**OPG143, Virion membrane protein OPG143, Vaccinia virus [P16710]**

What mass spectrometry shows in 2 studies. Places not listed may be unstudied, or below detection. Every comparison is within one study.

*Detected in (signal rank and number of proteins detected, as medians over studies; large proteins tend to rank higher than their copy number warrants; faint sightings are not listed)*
HFFF-TERT fibroblasts (Homo sapiens with Vaccinia virus); #1600 of 7200 (1 study)

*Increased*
human HFFF-TERT fibroblasts | vaccinia virus 6 h vs 18 h mock | 1.9× (n=3)
human HFFF-TERT fibroblasts | vaccinia virus 8 h vs 18 h mock | 3.1× (n=3)
human HFFF-TERT fibroblasts | vaccinia virus 12 h vs 18 h mock | 6.8× (n=3)
human HFFF-TERT fibroblasts | vaccinia virus 18 h vs 18 h mock | 10× (n=3)
human PANC-1 pancreatic carcinoma cells | vvDD-IL15 vaccinia virus infection vs mock | 2.1× (n=4)
human PANC-1 pancreatic carcinoma cells | vvDD-IL2 vaccinia virus infection vs mock | 2.2× (n=4)

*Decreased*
human HFFF-TERT fibroblasts | MG132 (from 2 h after infection) vs no MG132, in vaccinia virus infection at 12 h | 2.4× (n=3)